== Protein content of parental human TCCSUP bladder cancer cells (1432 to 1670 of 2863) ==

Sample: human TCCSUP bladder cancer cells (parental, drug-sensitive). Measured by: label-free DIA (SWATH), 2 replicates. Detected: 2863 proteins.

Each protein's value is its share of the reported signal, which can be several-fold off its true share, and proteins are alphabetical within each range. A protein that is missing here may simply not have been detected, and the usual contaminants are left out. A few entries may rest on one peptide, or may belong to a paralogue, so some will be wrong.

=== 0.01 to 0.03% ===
• ACLY (ATP-citrate synthase)
• ACO1 (Cytoplasmic aconitate hydratase)
• ACO2 (Aconitate hydratase, mitochondrial)
• ACTN1 (Alpha-actinin-1)
• ADD1 (Alpha-adducin)
• ADGRE5 (Adhesion G protein-coupled receptor E5)
• AHNAK (Neuroblast differentiation-associated protein AHNAK)
• AIP (AH receptor-interacting protein)
• AKAP12 (A-kinase anchor protein 12)
• AMPD2 (AMP deaminase 2)
• ANXA8 (Annexin A8)
• AP1S1 (AP-1 complex subunit sigma-1A)
• AP2A1 (AP-2 complex subunit alpha-1)
• AP2S1 (AP-2 complex subunit sigma)
• APEH (Acylamino-acid-releasing enzyme)
• APMAP (Adipocyte plasma membrane-associated protein)
• ARFGAP2 (ADP-ribosylation factor GTPase-activating protein 2)
• ARL3 (ADP-ribosylation factor-like protein 3)
• ARMC1 (Armadillo repeat-containing protein 1)
• ASPSCR1 (Tether containing UBX domain for GLUT4)
• ATG7 (Ubiquitin-like modifier-activating enzyme ATG7)
• ATOX1 (Copper transport protein ATOX1)
• ATP1B1 (Sodium/potassium-transporting ATPase subunit beta-1)
• ATP5ME (ATP synthase F(0) complex subunit e, mitochondrial)
• ATP5PD (ATP synthase peripheral stalk subunit d, mitochondrial)
• BAG6 (Large proline-rich protein BAG6)
• BCAR1 (Breast cancer anti-estrogen resistance protein 1)
• BCAS2 (Pre-mRNA-splicing factor SPF27)
• BLMH (Bleomycin hydrolase)
• BYSL (Bystin)
• CACNA2D1 (Voltage-dependent calcium channel subunit alpha-2/delta-1)
• CAND1 (Cullin-associated NEDD8-dissociated protein 1)
• CAT (Catalase)
• CAVIN1 (Caveolae-associated protein 1)
• CD2AP (CD2-associated protein)
• CDC23 (Cell division cycle protein 23 homolog)
• CDC42 (Cell division control protein 42 homolog)
• CHMP2B (Charged multivesicular body protein 2b)
• CKAP5 (Cytoskeleton-associated protein 5)
• COQ5 (2-methoxy-6-polyprenyl-1,4-benzoquinol methylase, mitochondrial)
• CORO1B (Coronin-1B)
• COX4I1 (Cytochrome c oxidase subunit 4 isoform 1, mitochondrial)
• CPA3 (Mast cell carboxypeptidase A)
• CPSF3 (Cleavage and polyadenylation specificity factor subunit 3)
• CPSF7 (Cleavage and polyadenylation specificity factor subunit 7)
• CSTF3 (Cleavage stimulation factor subunit 3)
• CTNNA1 (Catenin alpha-1)
• CTNND1 (Catenin delta-1)
• CUL1 (Cullin-1)
• DBI (Acyl-CoA-binding protein)
• DCTD (Deoxycytidylate deaminase)
• DCTN6 (Dynactin subunit 6)
• DDA1 (DET1- and DDB1-associated protein 1)
• DDX23 (Probable ATP-dependent RNA helicase DDX23)
• DDX39A (ATP-dependent RNA helicase DDX39A)
• DDX50 (ATP-dependent RNA helicase DDX50)
• DDX6 (Probable ATP-dependent RNA helicase DDX6)
• DES (Desmin)
• DKC1 (H/ACA ribonucleoprotein complex subunit DKC1)
• DPP3 (Dipeptidyl peptidase 3)
• EHD2 (EH domain-containing protein 2)
• EIF4A2 (Eukaryotic initiation factor 4A-II)
• ELP1 (Elongator complex protein 1)
• EMC1 (ER membrane protein complex subunit 1)
• ENAH (Protein enabled homolog)
• EPS8 (Epidermal growth factor receptor kinase substrate 8)
• ERAP1 (Endoplasmic reticulum aminopeptidase 1)
• ESD (S-formylglutathione hydrolase)
• ETFB (Electron transfer flavoprotein subunit beta)
• EZR (Ezrin)
• FABP3 (Fatty acid-binding protein, heart)
• FAM98A (Protein FAM98A)
• FBLN1 (Fibulin-1)
• FBP1 (Fructose-1,6-bisphosphatase 1)
• FNTA (Protein farnesyltransferase/geranylgeranyltransferase type-1 subunit alpha)
• FOXK1 (Forkhead box protein K1)
• GAR1 (H/ACA ribonucleoprotein complex subunit 1)
• GBA1 (Lysosomal acid glucosylceramidase)
• GLUD1 (Glutamate dehydrogenase 1, mitochondrial)
• GOLGA3 (Golgin subfamily A member 3)
• GOLM2 (Protein GOLM2)
• GPX1 (Glutathione peroxidase 1)
• GSTM1 (Glutathione S-transferase Mu 1)
• GTF3C4 (General transcription factor 3C polypeptide 4)
• HEBP1 (Heme-binding protein 1)
• HS1BP3 (HCLS1-binding protein 3)
• HSD17B4 (Peroxisomal multifunctional enzyme type 2)
• HSP90AA4P (Putative heat shock protein HSP 90-alpha A4)
• HTATIP2 (Protein HTATIP2)
• IARS1 (Isoleucine--tRNA ligase, cytoplasmic)
• IDH1 (Isocitrate dehydrogenase [NADP] cytoplasmic)
• IFIT1 (Antiviral innate immune response effector IFIT1)
• IGBP1 (Immunoglobulin-binding protein 1)
• IGF2 (Insulin-like growth factor 2)
• IPO7 (Importin-7)
• KCTD12 (BTB/POZ domain-containing protein KCTD12)
• KIF2A (Kinesin-like protein KIF2A)
• KPNA4 (Importin subunit alpha-3)
• L1RE1 (LINE-1 retrotransposable element ORF1 protein)
• LAGE3 (EKC/KEOPS complex subunit LAGE3)
• LAMA2 (Laminin subunit alpha-2)
• LARP4 (La-related protein 4)
• LEO1 (RNA polymerase-associated protein LEO1)
• LRPAP1 (Alpha-2-macroglobulin receptor-associated protein)
• LSM1 (U6 snRNA-associated Sm-like protein LSm1)
• LSM2 (U6 snRNA-associated Sm-like protein LSm2)
• MACROH2A1 (Core histone macro-H2A.1)
• MAK16 (Protein MAK16 homolog)
• MAP1S (Microtubule-associated protein 1S)
• MAP4 (Microtubule-associated protein 4)
• MAPK1 (Mitogen-activated protein kinase 1)
• MCAM (Cell surface glycoprotein MUC18)
• MFGE8 (Lactadherin)
• MFN1 (Mitofusin-1)
• MOB4 (MOB-like protein phocein)
• MOCS3 (Adenylyltransferase and sulfurtransferase MOCS3)
• MPHOSPH10 (U3 small nucleolar ribonucleoprotein protein MPP10)
• MPO (Myeloperoxidase)
• MRPL39 (Large ribosomal subunit protein mL39)
• MTCL1 (Microtubule cross-linking factor 1)
• MVP (Major vault protein)
• MYL9 (Myosin regulatory light polypeptide 9)
• NAP1L4 (Nucleosome assembly protein 1-like 4)
• NCK1 (SH2/SH3 adapter protein NCK1)
• NDUFA4 (Cytochrome c oxidase subunit NDUFA4)
• NDUFB9 (NADH dehydrogenase [ubiquinone] 1 beta subcomplex subunit 9)
• NDUFS1 (NADH-ubiquinone oxidoreductase 75 kDa subunit, mitochondrial)
• NDUFV2 (NADH dehydrogenase [ubiquinone] flavoprotein 2, mitochondrial)
• NIT1 (Deaminated glutathione amidase)
• NMI (N-myc-interactor)
• NMT1 (Glycylpeptide N-tetradecanoyltransferase 1)
• NNMT (Nicotinamide N-methyltransferase)
• NPLOC4 (Nuclear protein localization protein 4 homolog)
• NRBP1 (Nuclear receptor-binding protein)
• NUCB1 (Nucleobindin-1)
• NUDCD2 (NudC domain-containing protein 2)
• OGFR (Opioid growth factor receptor)
• OGT (UDP-N-acetylglucosamine--peptide N-acetylglucosaminyltransferase 110 kDa subunit)
• PACSIN3 (Protein kinase C and casein kinase substrate in neurons protein 3)
• PALM2AKAP2 (PALM2-AKAP2 fusion protein)
• PARD3 (Partitioning defective 3 homolog)
• PAXX (Protein PAXX)
• PDCL3 (Phosducin-like protein 3)
• PES1 (Pescadillo homolog)
• PGM3 (Phosphoacetylglucosamine mutase)
• PITHD1 (PITH domain-containing protein 1)
• PITPNB (Phosphatidylinositol transfer protein beta isoform)
• PML (Protein PML)
• POLR2B (DNA-directed RNA polymerase II subunit RPB2)
• PPP1R7 (Protein phosphatase 1 regulatory subunit 7)
• PREP (Prolyl endopeptidase)
• PRKCI (Protein kinase C iota type)
• PROCR (Endothelial protein C receptor)
• PRPF6 (Pre-mRNA-processing factor 6)
• PSAP (Prosaposin)
• PSMD10 (26S proteasome non-ATPase regulatory subunit 10)
• PTGFRN (Prostaglandin F2 receptor negative regulator)
• PTPRK (Receptor-type tyrosine-protein phosphatase kappa)
• QKI (KH domain-containing RNA-binding protein QKI)
• QSOX1 (Sulfhydryl oxidase 1)
• RAB18 (Ras-related protein Rab-18)
• RABGGTA (Geranylgeranyl transferase type-2 subunit alpha)
• RAP1A (Ras-related protein Rap-1A)
• RAP1GDS1 (Rap1 GTPase-GDP dissociation stimulator 1)
• RBBP5 (Retinoblastoma-binding protein 5)
• RBM42 (RNA-binding protein 42)
• RDX (Radixin)
• RELA (Transcription factor p65)
• REXO2 (Oligoribonuclease, mitochondrial)
• RIPK1 (Receptor-interacting serine/threonine-protein kinase 1)
• RPA2 (Replication protein A 32 kDa subunit)
• RPN1 (Dolichyl-diphosphooligosaccharide--protein glycosyltransferase subunit 1)
• RTN3 (Reticulon-3)
• S100A6 (Protein S100-A6)
• SEC24A (Protein transport protein Sec24A)
• SEC24D (Protein transport protein Sec24D)
• SET (Protein SET)
• SHROOM1 (Protein Shroom1)
• SHTN1 (Shootin-1)
• SKIC2 (Superkiller complex protein 2)
• SLC16A3 (Monocarboxylate transporter 4)
• SLC35B2 (Adenosine 3'-phospho 5'-phosphosulfate transporter 1)
• SLIRP (SRA stem-loop-interacting RNA-binding protein, mitochondrial)
• SMNDC1 (Survival of motor neuron-related-splicing factor 30)
• SMU1 (WD40 repeat-containing protein SMU1)
• SNCG (Gamma-synuclein)
• SNF8 (Vacuolar-sorting protein SNF8)
• SNRNP200 (U5 small nuclear ribonucleoprotein 200 kDa helicase)
• SNX1 (Sorting nexin-1)
• SNX27 (Sorting nexin-27)
• SNX9 (Sorting nexin-9)
• SPATS2L (SPATS2-like protein)
• SRA1 (Steroid receptor RNA activator 1)
• SRI (Sorcin)
• SRP68 (Signal recognition particle subunit SRP68)
• SRRM1 (Serine/arginine repetitive matrix protein 1)
• SSB (Lupus La protein)
• SSR1 (Translocon-associated protein subunit alpha)
• STT3B (Dolichyl-diphosphooligosaccharide--protein glycosyltransferase subunit STT3B)
• SWAP70 (Switch-associated protein 70)
• SYNM (Synemin)
• TAGLN2 (Transgelin-2)
• TBL1XR1 (F-box-like/WD repeat-containing protein TBL1XR1)
• TES (Testin)
• TFCP2 (Alpha-globin transcription factor CP2)
• TJP1 (Tight junction protein 1)
• TMA16 (Translation machinery-associated protein 16)
• TMCO1 (Calcium load-activated calcium channel)
• TMED7 (Transmembrane emp24 domain-containing protein 7)
• TMEM11 (Transmembrane protein 11, mitochondrial)
• TMEM165 (Putative divalent cation/proton antiporter TMEM165)
• TNKS1BP1 (182 kDa tankyrase-1-binding protein)
• TPD52 (Tumor protein D52)
• TPM1 (Tropomyosin alpha-1 chain)
• TRIM16 (Tripartite motif-containing protein 16)
• TRIP6 (Thyroid receptor-interacting protein 6)
• TSC22D4 (TSC22 domain family protein 4)
• TSFM (Elongation factor Ts, mitochondrial)
• TTC1 (Tetratricopeptide repeat protein 1)
• TXLNA (Alpha-taxilin)
• UBXN1 (UBX domain-containing protein 1)
• UBXN7 (UBX domain-containing protein 7)
• USP8 (Ubiquitin carboxyl-terminal hydrolase 8)
• USP9X (Ubiquitin carboxyl-terminal hydrolase 9X)
• VPS16 (Vacuolar protein sorting-associated protein 16 homolog)
• VPS28 (Vacuolar protein sorting-associated protein 28 homolog)
• VPS4A (Vacuolar protein sorting-associated protein 4A)
• VTA1 (Vacuolar protein sorting-associated protein VTA1 homolog)
• WARS1 (Tryptophan--tRNA ligase, cytoplasmic)
• WDR43 (WD repeat-containing protein 43)
• WNK1 (Serine/threonine-protein kinase WNK1)
• XPNPEP1 (Xaa-Pro aminopeptidase 1)
• XPOT (Exportin-T)
• YKT6 (Synaptobrevin homolog YKT6)
• YME1L1 (ATP-dependent zinc metalloprotease YME1L1)
• YTHDF3 (YTH domain-containing family protein 3)
• YWHAG (14-3-3 protein gamma)
• ZC3H14 (Zinc finger CCCH domain-containing protein 14)
• ZMYND8 (MYND-type zinc finger-containing chromatin reader ZMYND8)